**Sus scrofa BAG1, BAG family molecular chaperone regulator 1**

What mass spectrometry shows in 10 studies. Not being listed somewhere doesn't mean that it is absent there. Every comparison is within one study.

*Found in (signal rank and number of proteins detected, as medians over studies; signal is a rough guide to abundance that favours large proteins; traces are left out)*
• stomach fundus	no. 950 of 2400 (1 study)
• stomach pylorus	no. 1300 of 3000 (1 study)
• endometrium	no. 2300 of 5100 (1 study)
• pancreas	no. 2800 of 6500 (2 studies, 2600 to 3000)
• duodenum	no. 2000 of 3500 (1 study)
• ileum	no. 2000 of 3300 (1 study)
• pancreatic ductal organoids	no. 3200 of 8300 (1 study)
• lung	no. 3100 of 6100 (1 study)
• longissimus dorsi muscle	no. 3000 of 5100 (1 study)
• liver	no. 3200 of 5600 (1 study)
• left atrium	no. 3600 of 5200 (1 study)
• anterior pituitary cells	no. 4500 of 6400 (1 study)